Title: Protein abundance in a cleared whole-cell lysate of Enterococcus faecium AUS0004 [1-304 of 1521]

Enterococcus faecium AUS0004, a hospital-associated opportunistic pathogen, was grown in culture, and its cells were lysed. The lysate was cleared by centrifugation. This soluble lysate is the input material for Grad-seq, a method that separates native RNA–protein and protein–protein complexes on a glycerol gradient. Here the lysate itself was analysed, before any gradient separation.

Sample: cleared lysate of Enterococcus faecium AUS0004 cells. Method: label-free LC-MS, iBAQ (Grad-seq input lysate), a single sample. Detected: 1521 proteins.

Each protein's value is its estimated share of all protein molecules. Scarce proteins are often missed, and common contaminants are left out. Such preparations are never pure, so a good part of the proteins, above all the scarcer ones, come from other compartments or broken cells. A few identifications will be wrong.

hupA (DNA-binding protein HU): 2.8%; rplL (50S ribosomal protein L7/L12): 2.6%; eno (enolase): 2%; tuf (elongation factor Tu): 1.8%; EFAU004_01323 (acyl carrier protein): 1.5%; gpmA (phosphoglycerate mutase 1): 1.5%; rplX (50S ribosomal protein L24): 1.2%; EFAU004_02076 (glyceraldehyde-3-phosphate dehydrogenase): 1.2%; ldh1 (L-lactate dehydrogenase): 1.2%; rpsI (30S ribosomal protein S9): 1.1%; fba (fructose-bisphosphate aldolase): 1.1%; rpsM (30S ribosomal protein S13): 1%; rpmE2 (50S ribosomal protein L31): 0.96%; rpmD (50S ribosomal protein L30): 0.96%; rplM (50S ribosomal protein L13): 0.95%; rpsJ (30S ribosomal protein S10): 0.95%; rpmC (50S ribosomal protein L29): 0.93%; rplR (50S ribosomal protein L18): 0.9%; EFAU004_01758 (50S ribosomal protein L33): 0.88%; rplU (50S ribosomal protein L21): 0.87%; tsf (translation elongation factor Ts): 0.87%; rpsG (30S ribosomal protein S7): 0.86%; rpsE (30S ribosomal protein S5): 0.83%; rpsT (30S ribosomal protein S20): 0.82%; rplD (50S ribosomal protein L4): 0.81%.
rpsH (30S ribosomal protein S8): 0.81%; metB (cystathionine gamma-synthase): 0.8%; rpsC (30S ribosomal protein S3): 0.8%; rplW (50S ribosomal protein L23): 0.79%; rplS (50S ribosomal protein L19): 0.76%; EFAU004_01291 (Pyruvate kinase): 0.75%; rplT (50S ribosomal protein L20): 0.73%; rpsS (30S ribosomal protein S19): 0.72%; rplB (50S ribosomal protein L2): 0.72%; rplP (50S ribosomal protein L16): 0.71%; rpsF (30S ribosomal protein S6): 0.67%; rpsK (30S ribosomal protein S11): 0.67%; cspE (major cold shock protein CspE): 0.66%; rplF (50S ribosomal protein L6): 0.66%; rplA (50S ribosomal protein L1): 0.66%; groL (chaperonin GroL): 0.65%; rpsP (30S ribosomal protein S16): 0.65%; rplE (50S ribosomal protein L5): 0.64%; rpsB (30S ribosomal protein S2): 0.63%; EFAU004_02816 (DNA protection during starvation protein 1): 0.63%; luxS (S-ribosylhomocysteinase LuxS): 0.62%; rplJ (50S ribosomal protein L10): 0.61%; rplQ (50S ribosomal protein L17): 0.6%; tig (trigger factor): 0.59%; rpsO (30S ribosomal protein S15): 0.59%.
rpmB (50S ribosomal protein L28): 0.59%; pgi (Glucose-6-phosphate isomerase): 0.58%; rpmA (50S ribosomal protein L27): 0.57%; pgk (phosphoglycerate kinase): 0.57%; rpsL (30S ribosomal protein S12): 0.57%; groS (chaperonin GroS): 0.57%; rplC (50S ribosomal protein L3): 0.56%; fusA (translation elongation factor G): 0.53%; rpsD (30S ribosomal protein S4): 0.52%; rplK (50S ribosomal protein L11): 0.5%; rplV (50S ribosomal protein L22): 0.49%; rplN (50S ribosomal protein L14): 0.48%; ftsZ (cell division protein FtsZ): 0.46%; tpiA (triosephosphate isomerase): 0.45%; rpsQ (30S ribosomal protein S17): 0.45%; rplO (50S ribosomal protein L15): 0.44%; EFAU004_02021 (UTP-glucose-1-phosphate uridylyltransferase): 0.44%; rpmI (50S ribosomal protein L35): 0.43%; cspLA (major cold shock protein CspA): 0.43%; upp (Uracil phosphoribosyltransferase): 0.42%; dnaK (chaperone protein DnaK): 0.4%; EFAU004_00994 (cell division protein DivIVA): 0.39%; ptsH (Phosphocarrier protein HPr): 0.39%; greA (transcription elongation factor GreA): 0.37%; EFAU004_02041 (ribosomal subunit interface protein): 0.37%.
pfkA (6-phosphofructokinase): 0.36%; EFAU004_00775 (cell division protein DivIVA): 0.34%; cysM (cysteine synthase A): 0.32%; EFAU004_00080 (Basic membrane lipopprotein): 0.32%; efp (translation elongation factor P): 0.31%; rpsZ (30S ribosomal protein S14): 0.31%; EFAU004_01998 (30S ribosomal protein S21): 0.3%; EFAU004_01207 (30S ribosomal protein S1): 0.29%; infC (translation initiation factor IF-3): 0.28%; EFAU004_02019 (general stress protein): 0.27%; ldhB (L-lactate dehydrogenase): 0.27%; EFAU004_00744 (PTS system, mannose/fructose/sorbose-specific IIAB component): 0.27%; guaB (Inosine-5-monophosphate dehydrogenase): 0.26%; frr (ribosome recycling factor): 0.26%; tyrS1 (tyrosyl-tRNA synthetase): 0.26%; rpmF3 (50S ribosomal protein L32): 0.25%; lysS (Lysyl-tRNA synthetase): 0.24%; EFAU004_02507 (universal stress protein): 0.24%; rpsR (30S ribosomal protein S18): 0.24%; ptsI (Phosphoenolpyruvate-protein phosphotransferase): 0.22%; rpoA (DNA-directed RNA polymerase, alpha subunit): 0.22%; prs1 (Ribose-phosphate pyrophosphokinase 1): 0.22%; EFAU004_00402 (tyrosine decarboxylase): 0.22%; EFAU004_01663 (hypothetical protein): 0.22%; glnA (glutamine synthetase, type I): 0.21%.
ahpC (alkyl hydroperoxide reductase, C subunit): 0.21%; rplY (50S ribosomal protein L25, Ctc-form): 0.21%; fabI (Enoyl-[acyl-carrier-protein] reductase): 0.2%; ccpA (catabolite control protein A): 0.2%; EFAU004_02002 (phosphoglucomutase/phosphomannomutase family protein): 0.2%; infA (translation initiation factor IF-1): 0.19%; EFAU004_p2003 (hypothetical protein): 0.19%; EFAU004_01327 (hypothetical protein): 0.18%; EFAU004_02088 (lactoylglutathione lyase): 0.18%; EFAU004_00870 (penicillin binding protein transpeptidase domain protein): 0.18%; guaA (GMP synthase): 0.17%; EFAU004_02552 (hypothetical protein): 0.17%; EFAU004_01321 (3-oxoacyl-[acyl-carrier-protein] reductase): 0.17%; pepV (dipeptidase PepV): 0.17%; EFAU004_01745 (hypothetical protein): 0.17%; xpt (xanthine phosphoribosyltransferase): 0.17%; EFAU004_01238 (hypothetical protein): 0.17%; EFAU004_00903 (hypothetical protein): 0.17%; EFAU004_02602 (S1 RNA binding domain protein): 0.17%; nadE (NH(3)-dependent NAD(+) synthetase): 0.16%; EFAU004_01467 (alkaline shock protein 23 family protein): 0.16%; EFAU004_01320 (beta-ketoacyl-acyl-carrier-protein synthase II): 0.16%; gnd (6-phosphogluconate dehydrogenase, decarboxylating): 0.16%; sodA (superoxide dismutase, Mn): 0.16%; EFAU004_02782 (Helix-turn-helix domain protein): 0.16%.
grpE (co-chaperone GrpE): 0.16%; EFAU004_00936 (hypothetical protein): 0.16%; ftsA (cell division protein FtsA): 0.16%; EFAU004_02247 (hypothetical protein): 0.16%; EFAU004_02482 (oligoendopeptidase F): 0.15%; metK (S-adenosylmethionine synthetase): 0.15%; EFAU004_02843 (FMN-binding domain protein): 0.15%; atpD (ATP synthase F1, beta subunit): 0.15%; hpt (Hypoxanthine-guanine phosphoribosyltransferase): 0.15%; adk (adenylate kinase): 0.15%; asnS (asparaginyl-tRNA synthetase): 0.15%; EFAU004_00642 (pyrrolidone-carboxylate peptidase): 0.15%; clpP (ATP-dependent Clp protease proteolytic subunit): 0.15%; EFAU004_00118 (50S ribosomal protein L36): 0.15%; EFAU004_02224 (peptidyl-prolyl cis-trans isomerase, cyclophilin-type): 0.15%; glyA (serine hydroxymethyltransferase): 0.15%; rpoZ (DNA-directed RNA polymerase, omega subunit): 0.14%; EFAU004_01749 (Glucokinase): 0.14%; cspB (major cold shock protein CspA): 0.14%; atpA (ATP synthase F1, alpha subunit): 0.14%; EFAU004_00851 (hypothetical protein): 0.14%; EFAU004_01322 (Malonyl CoA-acyl carrier protein transacylase): 0.14%; tkt (Transketolase): 0.14%; gatA (Glutamyl-tRNA(Gln) amidotransferase subunit A): 0.14%; pyrDA (dihydroorotate dehydrogenase 1A): 0.14%.
pyrR (pyrimidine operon regulatory protein/uracil phosphoribosyltransferase PyrR): 0.13%; dltC (D-alanine--poly(phosphoribitol) ligase subunit 2): 0.13%; EFAU004_00129 (alkaline-shock protein): 0.13%; EFAU004_00714 (hypothetical protein): 0.13%; EFAU004_00711 (hypothetical protein): 0.12%; EFAU004_00218 (DEAD-box ATP dependent DNA helicase): 0.12%; EFAU004_01309 (ribosome-associated protein): 0.12%; EFAU004_02049 (hypothetical protein): 0.12%; EFAU004_00647 (hypothetical protein): 0.12%; recA (DNA recombination protein RecA): 0.12%; yloV (DAK2 domain fusion protein YloV): 0.12%; gatB (Aspartyl/glutamyl-tRNA(Asn/Gln) amidotransferase subunit B): 0.11%; hflB (ATP-dependent metalloprotease): 0.11%; rpoB (DNA-directed RNA polymerase, beta subunit): 0.11%; EFAU004_01582 (phospho-2-dehydro-3-deoxyheptonate aldolase): 0.11%; pyrE (orotate phosphoribosyltransferase): 0.11%; cspA (major cold shock protein CspA): 0.11%; gatC (Aspartyl/glutamyl-tRNA(Asn/Gln) amidotransferase subunit C): 0.11%; EFAU004_02197 (hypothetical protein): 0.1%; rbfA (ribosome-binding factor A): 0.1%; rpiA (ribose 5-phosphate isomerase A): 0.1%; tuf_1 (translation elongation factor Tu): 0.1%; glmM (phosphoglucosamine mutase): 0.1%; EFAU004_00008 (single-strand binding protein): 0.1%; gltX (Glutamyl-tRNA synthetase): 0.1%.
typA (GTP-binding protein TypA/BipA): 0.1%; EFAU004_02068 (Acetyltransferase, GNAT family): 0.099%; rpoC (DNA-directed RNA polymerase subunit beta): 0.099%; atpE (ATP synthase F0, C subunit): 0.099%; carA (carbamoyl-phosphate synthase, small subunit): 0.099%; EFAU004_01997 (Glutamyl-tRNA(Gln) amidotransferase subunit E): 0.098%; EFAU004_01895 (hypothetical protein): 0.098%; ppaC (manganese-dependent inorganic pyrophosphatase): 0.097%; pyrH (uridylate kinase): 0.096%; EFAU004_02166 (hypothetical protein): 0.096%; EFAU004_01671 (Glucosamine--fructose-6-phosphate aminotransferase): 0.096%; EFAU004_01319 (acetyl-CoA carboxylase, biotin carboxyl carrier protein): 0.095%; EFAU004_00475 (NADH peroxidase): 0.095%; artM (amino acid ABC transporter ATP-binding protein): 0.094%; EFAU004_01302 (4-oxalocrotonate tautomerase): 0.094%; EFAU004_01317 (acetyl-CoA carboxylase, biotin carboxylase subunit): 0.094%; EFAU004_00532 (5-methylthioadenosine/S-adenosylhomocysteine nucleosidase): 0.091%; ddl (D-alanine--D-alanine ligase): 0.089%; yhbY (RNA-binding protein YhbY): 0.089%; ylxR (cytosolic protein YlxR): 0.088%; EFAU004_02616 (Ribulose-phosphate 3-epimerase): 0.088%; EFAU004_01978 (CobQ/CobB/MinD/ParA nucleotide binding protein): 0.087%; proS (prolyl-tRNA synthetase): 0.087%; EFAU004_02082 (DNA-directed RNA polymerase, delta subunit): 0.086%; EFAU004_02086 (HAD superfamily hydrolase): 0.085%.
EFAU004_00750 (hypothetical protein): 0.085%; EFAU004_01767 (transcriptional regulator, TetR family): 0.085%; EFAU004_02660 (Deoxyuridine 5-triphosphate nucleotidohydrolase): 0.084%; EFAU004_00746 (PTS system, mannose/fructose/sorbose-specific IID component): 0.083%; rpoD (RNA polymerase sigma factor RpoD): 0.082%; rplI (50S ribosomal protein L9): 0.082%; argS (Arginyl-tRNA synthetase): 0.082%; pnp (Polyribonucleotide nucleotidyltransferase): 0.082%; pyrB (Aspartate carbamoyltransferase): 0.082%; EFAU004_00607 (Nucleoside 2-deoxyribosyltransferase): 0.082%; EFAU004_01693 (amino acid ABC transporter amino acid-binding/permease): 0.082%; rex1 (redox-sensitive transcriptional regulator): 0.081%; pyrG (CTP synthase): 0.081%; EFAU004_00749 (Xaa-Pro dipeptidase): 0.081%; EFAU004_02048 (hypothetical protein): 0.081%; engD (translation-associated GTPase): 0.081%; EFAU004_00133 (acyl carrier protein): 0.08%; EFAU004_00151 (hypothetical protein): 0.078%; pyrC (Dihydroorotase): 0.078%; EFAU004_00435 (ABC transporter, ATP-binding protein): 0.077%; EFAU004_02335 (hypothetical protein): 0.077%; carB (carbamoyl-phosphate synthase, large subunit): 0.077%; EFAU004_01875 (flavin reductase): 0.077%; EFAU004_01581 (3-dehydroquinate synthase): 0.076%; EFAU004_02526 (Foldase protein prsA): 0.076%.
vanR (putative regulatory protein VanR): 0.076%; EFAU004_01020 (glyceraldehyde 3-phosphate dehydrogenase): 0.076%; EFAU004_00535 (Peptidase family M13): 0.076%; nusG (transcription termination/antitermination factor NusG): 0.075%; EFAU004_00732 (lipoyltransferase and lipoate-protein ligase A): 0.075%; EFAU004_02648 (large conductance mechanosensitive channel protein): 0.074%; EFAU004_01214 (Putative dipeptidase): 0.074%; EFAU004_00277 (glutamyl aminopeptidase): 0.074%; EFAU004_01748 (rhodanese family protein): 0.073%; apt (adenine phosphoribosyltransferase): 0.073%; EFAU004_02458 (preprotein translocase, SecE subunit): 0.072%; dnaB (DNA polymerase III subunit beta, DnaB): 0.072%; EFAU004_01761 (asparagine synthetase B): 0.071%; EFAU004_01373 (UDP-glucose 4-epimerase): 0.07%; deoC (deoxyribose-phosphate aldolase): 0.07%; EFAU004_02415 (hypothetical protein): 0.07%; arcB (Ornithine carbamoyltransferase): 0.07%; EFAU004_02027 (hypothetical protein): 0.069%; EFAU004_02330 (azoreductase): 0.068%; EFAU004_00238 (preprotein translocase, YajC subunit): 0.067%; EFAU004_02525 (putative membrane protein): 0.067%; pdhB (transketolase, pyridine binding domain protein): 0.067%; queA (S-adenosylmethionine:tRNA ribosyltransferase-isomerase): 0.067%; EFAU004_p1015 (hypothetical protein): 0.066%; EFAU004_01236 (oxidoreductase, aldo/keto reductase family protein): 0.065%.
ftsY (signal recognition particle-docking protein FtsY): 0.065%; EFAU004_02634 (pur operon repressor): 0.065%; EFAU004_02524 (histidine triad protein): 0.065%; ykpA (ABC transporter ATP-binding protein): 0.065%; accD (acetyl-CoA carboxylase, carboxyl transferase, beta subunit): 0.065%; EFAU004_02426 (DNA-binding response regulator): 0.064%; leuS (leucyl-tRNA synthetase): 0.064%; plsX (fatty acid/phospholipid synthesis protein PlsX): 0.064%; EFAU004_02604 (S4 RNA-binding domain-containing protein): 0.063%; EFAU004_02441 (ribonucleotide-diphosphate reductase, beta subunit): 0.063%; EFAU004_01010 (hypothetical protein): 0.063%; EFAU004_00729 (M42 glutamyl aminopeptidase): 0.062%; EFAU004_00391 (hypothetical protein): 0.062%; ilvE (branched-chain amino acid aminotransferase): 0.062%; atpF (ATP synthase F0, B subunit): 0.061%; EFAU004_02440 (ribonucleoside-diphosphate reductase, alpha subunit): 0.061%; EFAU004_00138 (bacterial extracellular solute-binding protein, family 5): 0.061%; EFAU004_02018 (Xaa-Pro dipeptidase): 0.061%; accA (acetyl-CoA carboxylase, carboxyl transferase, alpha subunit): 0.061%; prsA (putative foldase protein PrsA): 0.06%; EFAU004_02012 (hypothetical protein): 0.06%; nusA (transcription termination factor NusA): 0.06%; soj (sporulation initiation inhibitor protein Soj): 0.059%; rmlB (dTDP-glucose 4,6-dehydratase): 0.059%; EFAU004_01391 (dTDP-4-dehydrorhamnose reductase): 0.059%.
aroA (3-phosphoshikimate 1-carboxyvinyltransferase): 0.059%; EFAU004_01240 (hydroxymethylglutaryl-CoA synthase): 0.058%; EFAU004_00528 (tellurite resistance protein): 0.058%; EFAU004_01993 (Putative metalloprotease): 0.058%; EFAU004_01873 (RNA-binding protein): 0.058%; glmU (bifunctional N-acetylglucosamine-1-phosphate / uridyltransferase/glucosamine-1-phosphate acetyltransferase): 0.058%; EFAU004_00757 (arginine repressor protein): 0.057%; EFAU004_01306 (hypothetical protein): 0.056%; gpsA (Glycerol-3-phosphate dehydrogenase): 0.056%; murC (UDP-N-acetylmuramate--L-alanine ligase): 0.056%; prs2 (ribose-phosphate pyrophosphokinase): 0.056%; infB (translation initiation factor IF-2): 0.056%; udk (uridine kinase): 0.056%; metG (Methionyl-tRNA synthetase): 0.055%; ackA (Acetate kinase): 0.055%; rmlA (glucose-1-phosphate thymidylyltransferase): 0.055%; EFAU004_02107 (thioredoxin): 0.055%; EFAU004_00891 (cyclopropane-fatty-acyl-phospholipid synthase): 0.054%; EFAU004_00236 (integral membrane protein): 0.054%; EFAU004_00560 (ABC transporter ATP-binding protein): 0.054%; EFAU004_p1052 (hypothetical protein): 0.054%; pepT (peptidase T): 0.054%; EFAU004_02786 (Helix-turn-helix domain protein): 0.053%; EFAU004_02234 (hypothetical protein): 0.053%; EFAU004_02640 (delta 1-pyrroline-5-carboxylate reductase): 0.053%.
alaS (Alanyl-tRNA synthetase): 0.052%; EFAU004_00280 (tRNA-binding domain protein): 0.052%; EFAU004_01642 (hypothetical protein): 0.052%; EFAU004_00992 (carboxypeptidase Taq metallopeptidase): 0.051%.

The nucleoid protein HU tops the list. Close behind are ribosomal proteins, translation factors (EF-Tu, EF-Ts, trigger factor) and glycolytic enzymes such as enolase, glyceraldehyde-3-phosphate dehydrogenase and aldolase. L-lactate dehydrogenase is also abundant, which fits a fermentative lactic acid bacterium. Because insoluble material was spun out, membrane and cell-wall proteins are likely under-represented.